== pgk Phosphoglycerate kinase in Flavobacterium johnsoniae ==

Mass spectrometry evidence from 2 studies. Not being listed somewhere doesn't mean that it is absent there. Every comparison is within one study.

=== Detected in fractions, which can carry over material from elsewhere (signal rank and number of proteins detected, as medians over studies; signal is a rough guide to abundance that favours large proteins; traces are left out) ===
• cultured cells, culture medium — no. 230 of 1200 (1 study)
• cultured cells, soluble fraction — no. 330 of 2400 (1 study)
• cultured cells, outer membrane — no. 400 of 1800 (1 study)